Mus musculus Gapdh Glyceraldehyde-3-phosphate dehydrogenase [P16858] (entries 1 to 248 of 745)

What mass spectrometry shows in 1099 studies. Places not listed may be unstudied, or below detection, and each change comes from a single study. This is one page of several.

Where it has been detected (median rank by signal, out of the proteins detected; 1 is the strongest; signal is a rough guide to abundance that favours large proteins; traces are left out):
cancer-associated fibroblasts: #1 of 5500 (1 study)
retinal progenitor cells: #1 of 4700 (1 study)
lymph node T cells: #2 of 7000 (1 study)
AML cells: #2 of 5600 (1 study)
gastruloids: #2 of 5000 (1 study)
CGR8 cells: #3 of 6000 (1 study)
hepatoma cells: #4 of 8600 (1 study)
spinal cord macrophages: #4 of 8400 (1 study)
monocytic MDSCs: #2 of 1900 (1 study)
cytotoxic T cells: #4 of 6600 (5 studies, 4 to 11)
spleen T cells: #3 of 3300 (1 study)
muscle stem cells: #4 of 5900 (2 studies, 2 to 6)
activated splenocytes: #4 of 5000 (1 study)
ML-1 cells: #5 of 7000 (1 study)
cardiac outflow tract: #5 of 6200 (1 study)
GT1-7 cells: #4 of 3700 (1 study)
B16 cells: #5 of 5600 (1 study)
lung adenocarcinoma cells: #5 of 5500 (1 study)
Hepa 1-6 cells: #6 of 7800 (1 study)
granulosa cells: #4 of 3200 (1 study)
pericytes: #5 of 5000 (1 study)
EpH4 cells: #3 of 1800 (1 study)
cultured microglia: #6 of 7000 (1 study)
retina: #4 of 3000 (15 studies, middle half 3 to 14)
peritoneal macrophages: #6 of 6800 (1 study)
cultured hippocampal neurons: #5 of 4400 (1 study)
Th17 cells: #6 of 4600 (2 studies, 2 to 9)
neural retina: #6 of 6200 (2 studies, 5 to 8)
pancreatic cancer cells: #7 of 7100 (1 study)
activated T cells: #4 of 2300 (1 study)
midbrain: #6 of 5100 (1 study)
cortical neurons (Mus musculus with West Nile virus): #6 of 4800 (1 study)
γδT17 cells: #7 of 6100 (1 study)
BV-2 cells: #7 of 6000 (5 studies, 2 to 9)
immortalized bone marrow-derived macrophages: #6 of 4400 (5 studies, 3 to 16)
nucleus pulposus: #6 of 4300 (1 study)
BMA3.1A7 cells: #7 of 5500 (1 study)
MEF cells: #7 of 5100 (1 study)
hematopoietic progenitor cells: #8 of 6600 (1 study)
CD8+ T cells: #8 of 6500 (15 studies, middle half 6 to 10)
MPC3 cells: #5 of 2500 (1 study)
brainstem: #7 of 5000 (2 studies, 6 to 8)
cortex: #5 of 2500 (5 studies, 2 to 60)
osteoclasts: #6 of 3400 (1 study)
LSK hematopoietic stem and progenitor cells: #4 of 1500 (1 study)
intestinal organoids: #7 of 4600 (3 studies, 4 to 10)
head: #8 of 5800 (1 study)
small cell lung cancer cells: #8 of 5700 (1 study)
pulmonary artery smooth muscle cells: #5 of 2200 (1 study)
lung fibroblasts: #9 of 7100 (1 study)
preMegE bone marrow progenitors: #7 of 4200 (1 study)
3T3-L1 adipocytes: #6 of 3000 (1 study)
MutuDC cells: #9 of 6400 (1 study)
RAW264.7 cells (Mus musculus with Streptococcus suis): #6 of 2800 (1 study)
thymus: #10 of 7800 (3 studies, 7 to 14)
embryonic stem cells: #8 of 5000 (25 studies, middle half 6 to 13)
hippocampal graft (Homo sapiens with Mus musculus): #10 of 7600 (1 study)
RIL-175 cells: #5 of 1900 (1 study)
J774A.1 cells: #6 of 3200 (2 studies, 6 to 7)
embryo head: #10 of 7400 (1 study)
LM3 cells: #9 of 5800 (1 study)
corpus callosum: #8 of 5100 (2 studies, 8 to 9)
immortalized macrophages: #7 of 3400 (2 studies, 5 to 9)
muscle-tendon junction: #7 of 3400 (1 study)
leukemia stem cells: #10 of 6100 (2 studies, 9 to 10)
activated B cells: #11 of 7800 (2 studies, 7 to 15)
AML12 cells: #8 of 4100 (3 studies, 6 to 12)
iKras PDAC cells: #9 of 5100 (1 study)
T cells: #9 of 5100 (4 studies, 4 to 20)
RAW264.7 cells: #8 of 3800 (6 studies, 2 to 1100)
bone marrow-derived macrophages (Mus musculus with Mycobacterium avium): #6 of 2100 (1 study)
fetal liver HSPCs: #8 of 3800 (1 study)
hippocampal CA pyramidal cell layer: #8 of 3800 (1 study)
pluripotent stem cells: #11 of 7000 (1 study)
Hoxb8-derived macrophages: #10 of 5100 (2 studies, 5 to 14)
bone marrow-derived macrophages: #8 of 3600 (13 studies, middle half 5 to 11)
lung tumor: #10 of 5500 (1 study)
embryonic heart ventricle: #3 of 500 (1 study)
cerebral cortex: #9 of 4400 (16 studies, middle half 4 to 35)
gastrocnemius muscle: #6 of 2300 (8 studies, middle half 3 to 17)
MIN6 cells: #10 of 5600 (2 studies, 4 to 17)
CLU177 cells: #9 of 4100 (1 study)
CD4+ T cells: #11 of 6100 (9 studies, middle half 8 to 14)
mini-oocytes: #11 of 6000 (1 study)
nucleus accumbens: #6 of 1700 (4 studies, 4 to 9)
hippocampal neurons: #12 of 7300 (2 studies, 10 to 15)
kidney tubules: #12 of 6600 (1 study)
adipose tissue: #12 of 6500 (1 study)
hippocampus: #10 of 4000 (50 studies, middle half 4 to 25)
tenocytes: #12 of 6200 (1 study)
naive CD8+ T cells: #10 of 4700 (2 studies, 9 to 12)
NIH-3T3 cells: #10 of 4300 (9 studies, middle half 5 to 18)
kidney (Mus musculus with Mouse kidney parvovirus): #7 of 2100 (1 study)
rod photoreceptors: #5 of 1100 (1 study)
motor cortex: #7 of 2100 (1 study)
embryonic fibroblasts: #10 of 4500 (24 studies, middle half 6 to 22)
Pfa1 cells: #10 of 4100 (1 study)
cortical neurons: #11 of 4900 (9 studies, middle half 7 to 14)
spinal cord: #9 of 3300 (6 studies, 6 to 13)
skeletal muscle: #9 of 3200 (16 studies, middle half 6 to 17)
brain endothelial cells: #9 of 3100 (7 studies, 3 to 98)
B16-F10 cells: #14 of 7400 (1 study)
Th2 cells: #14 of 7200 (2 studies, 10 to 18)
brain: #11 of 4400 (47 studies, middle half 6 to 24)
hypothalamus: #10 of 3600 (10 studies, middle half 4 to 14)
microglia: #12 of 5600 (10 studies, middle half 6 to 33)
neocortex: #12 of 5100 (1 study)
pancreatic cancer organoids: #12 of 5100 (1 study)
cerebellum: #10 of 3200 (12 studies, middle half 6 to 14)
Y1 cells: #10 of 3400 (1 study)
somites: #15 of 7500 (1 study)
mixed forebrain culture: #10 of 3300 (1 study)
rectus femoris muscle: #9 of 2700 (1 study)
Hoxb8 progenitor cells: #12 of 4800 (1 study)
cortical astrocytes: #6 of 1200 (1 study)
striatum: #12 of 4700 (11 studies, middle half 8 to 16)
LLC cells: #13 of 5500 (1 study)
blood progenitor cells: #16 of 8300 (1 study)
cortico-hippocampal neurons: #11 of 3800 (1 study)
kidney: #12 of 4800 (28 studies, middle half 7 to 25)
suprachiasmatic nucleus: #7 of 1500 (1 study)
medial forebrain bundle: #7 of 1500 (1 study)
tibialis anterior muscle: #8 of 1900 (4 studies, 6 to 11)
subcutaneous adipose tissue: #14 of 6200 (2 studies, 10 to 19)
cortical thymic epithelial cells: #10 of 2900 (1 study)
cortical projection neurons: #7 of 1400 (1 study)
mammary tumor cells: #10 of 2800 (2 studies, 3 to 17)
muscle satellite cells: #10 of 2700 (1 study)
E0771 cells: #15 of 6000 (1 study)
Hoxb8-FL cells: #10 of 2600 (1 study)
anterior presomitic mesoderm: #17 of 7500 (1 study)
dentate gyrus granule cell layer: #12 of 3700 (1 study)
posterior presomitic mesoderm: #17 of 7400 (1 study)
Ba/F3 cells: #14 of 4900 (3 studies, 5 to 29)
mIMCD-3 cells: #14 of 5100 (2 studies, 5 to 24)
alveolar macrophages: #13 of 4000 (1 study)
stomach: #18 of 7700 (3 studies, 6 to 20)
Pfa1 embryonic fibroblasts: #9 of 1900 (1 study)
extensor digitorum longus muscle: #12 of 3400 (2 studies, 11 to 13)
right atrium: #16 of 5500 (2 studies, 13 to 18)
spleen: #17 of 6600 (11 studies, middle half 10 to 30)
preCFU-E bone marrow progenitors: #14 of 4400 (1 study)
large intestine: #18 of 7300 (1 study)
small mesenteric artery: #7 of 1100 (1 study)
pancreatic islets: #16 of 5500 (7 studies, 6 to 72)
NCU10K cells: #13 of 3600 (1 study)
splenic CD4+ T cells: #9 of 1700 (1 study)
natural killer cells: #15 of 4600 (1 study)
bone marrow-derived dendritic cells: #12 of 2900 (2 studies, 7 to 17)
medial prefrontal cortex: #11 of 2400 (1 study)
dentate gyrus: #14 of 3800 (2 studies, 5 to 23)
tail tendon: #11 of 2300 (1 study)
inhibitory forebrain neurons: #14 of 3800 (1 study)
Neuro-2a cells: #16 of 5200 (4 studies, 2 to 34)
ventral tegmental area: #13 of 3200 (1 study)
calvarial osteoblasts: #16 of 4800 (1 study)
pancreatic epithelial cells: #17 of 5400 (1 study)
ovary: #20 of 6900 (2 studies, 10 to 29)
ventral mesencephalon: #9 of 1500 (1 study)
caudate putamen: #9 of 1500 (1 study)
kidney cortex: #10 of 1800 (1 study)
subcutaneous white adipose tissue: #19 of 6100 (3 studies, 17 to 40)
visceral adipose tissue: #20 of 6300 (2 studies, 19 to 20)
pre-B cells: #14 of 3000 (2 studies, 5 to 22)
left atrium: #18 of 5300 (2 studies, 11 to 25)
lymph node fibroblastic reticular cells: #13 of 2800 (1 study)
splenic red pulp macrophages: #20 of 6400 (1 study)
neural stem cells: #15 of 3600 (4 studies, 2 to 32)
Purkinje cells: #13 of 2600 (1 study)
embryonic cerebral cortex: #20 of 6200 (2 studies, 15 to 25)
lens: #14 of 3100 (2 studies, 14 to 15)
T-cell blasts: #17 of 4100 (1 study)
circle of Willis: #17 of 4000 (1 study)
flexor digitorum brevis muscle: #11 of 1700 (1 study)
colon: #16 of 3400 (11 studies, middle half 14 to 18)
bone marrow-derived dendritic cells (Mus musculus with Murine coronavirus): #14 of 2600 (1 study)
intestinal epithelial cells: #24 of 7300 (1 study)
aortic root: #14 of 2400 (1 study)
kidney abscess (Mus musculus with Staphylococcus aureus): #13 of 2100 (1 study)
soleus muscle: #15 of 2700 (9 studies, middle half 10 to 23)
spermatocytes: #24 of 7000 (1 study)
liver-recruited macrophages: #20 of 4600 (1 study)
muscle: #14 of 2200 (2 studies, 12 to 16)
paw skin: #25 of 6900 (2 studies, 24 to 26)
quadriceps muscle: #17 of 3100 (3 studies, 12 to 57)
forepaw: #18 of 3500 (1 study)
gonadal adipose tissue: #25 of 6400 (1 study)
bone marrow monocytes: #20 of 4100 (1 study)
liver endothelial cells: #20 of 4100 (1 study)
fibroblasts: #25 of 6400 (2 studies, 11 to 39)
prefrontal cortex: #24 of 5600 (4 studies, 2 to 2400)
splenic marginal zone B cells: #22 of 4900 (1 study)
marginal zone B cells: #22 of 4900 (1 study)
TtT/GF cells: #14 of 2000 (1 study)
diaphragm: #25 of 6100 (1 study)
Hoxb8-derived neutrophils: #20 of 3900 (1 study)
cecum: #21 of 4200 (1 study)
glomeruli: #32 of 9700 (1 study)
J774A.1 cells (Mus musculus with Mycobacterium smegmatis): #7 of 430 (1 study)
primary myoblasts: #24 of 5000 (2 studies, 10 to 38)
heart left ventricle: #17 of 2500 (8 studies, middle half 12 to 100)
reprogrammed hepatocytes: #21 of 3800 (1 study)
IMG microglial cells: #30 of 7700 (2 studies, 22 to 38)
liver: #22 of 4300 (94 studies, middle half 13 to 44)
colon epithelial cells: #24 of 4700 (5 studies, 8 to 100)
bone marrow stromal cells: #10 of 800 (1 study)
kidney medullary cells: #23 of 4200 (1 study)
hematopoietic stem cells: #14 of 1500 (3 studies, 2 to 24)
triceps brachii muscle: #16 of 2000 (1 study)
cone photoreceptors: #12 of 1100 (1 study)
cochlea: #13 of 1300 (1 study)
intestinal juice: #7 of 360 (1 study)
mast cells: #30 of 6600 (1 study)
glomerulus: #24 of 4200 (5 studies, 9 to 92)
C2C12 myotubes: #23 of 3800 (3 studies, 1 to 68)
sciatic nerve: #30 of 6400 (5 studies, 14 to 54)
heart: #22 of 3300 (38 studies, middle half 14 to 46)
bone marrow: #25 of 4400 (4 studies, 4 to 69)
thoracic aorta: #25 of 4400 (2 studies, 18 to 32)
spinal cord neural stem cells: #28 of 5400 (1 study)
C2C12 myoblasts: #16 of 1700 (1 study)
cortical cultures (Mus musculus with Human alphaherpesvirus 1): #25 of 4100 (1 study)
middle cerebral artery: #13 of 1100 (1 study)
cecal submucosal edema: #18 of 2100 (1 study)
right ventricle: #28 of 4800 (4 studies, 16 to 40)
abscess interface (Mus musculus with Staphylococcus aureus): #19 of 2200 (1 study)
brown adipose tissue: #27 of 4300 (11 studies, middle half 16 to 34)
left ventricle: #28 of 4600 (7 studies, 14 to 61)
aortic arch: #17 of 1700 (3 studies, 14 to 31)
spermatogonia: #32 of 5900 (2 studies, 23 to 42)
induced regulatory T cells: #26 of 3800 (1 study)
germinal vesicle oocytes: #26 of 3800 (2 studies, 12 to 40)
astrocytes: #36 of 6800 (2 studies, 27 to 45)
colonic mucus: #17 of 1500 (1 study)
B cells: #34 of 6000 (3 studies, 9 to 61)
mesangial cells: #26 of 3500 (1 study)
brain interstitial fluid: #10 of 510 (1 study)
bEnd.3 cells: #32 of 5300 (2 studies, 6 to 59)
superior mesenteric artery: #22 of 2400 (1 study)
lung tumor-derived cells: #19 of 1800 (1 study)
aorta: #24 of 2800 (6 studies, 10 to 87)
epididymal white adipose tissue: #30 of 4600 (4 studies, 22 to 300)
cardiac endothelial cells: #21 of 2100 (1 study)
cortical GFP-negative cells: #29 of 3900 (2 studies, 10 to 48)
primary hepatocytes: #32 of 4900 (2 studies, 12 to 53)
sublingual gland: #30 of 3900 (1 study)
hippocampal slice culture: #21 of 1800 (1 study)
glomerular endothelial cells: #32 of 4000 (1 study)